# I79_002799 Mitochondrial 2-oxoglutarate/malate carrier protein, Cricetulus griseus [G3GYC4]

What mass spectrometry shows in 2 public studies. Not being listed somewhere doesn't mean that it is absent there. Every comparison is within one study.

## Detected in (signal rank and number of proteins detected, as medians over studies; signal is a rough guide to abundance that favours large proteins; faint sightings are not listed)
* CHO-K1GS cells	#2000 of 4700 (1 study)
* CHO-K1 cells	#2600 of 5000 (2 studies, 2500 to 2700)

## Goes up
* stationary phase (168 h) vs exponential growth phase (96 h) [non-antibody-producing CHO-K1GS cells grown in shake-flask culture]: 1.6× (n=4)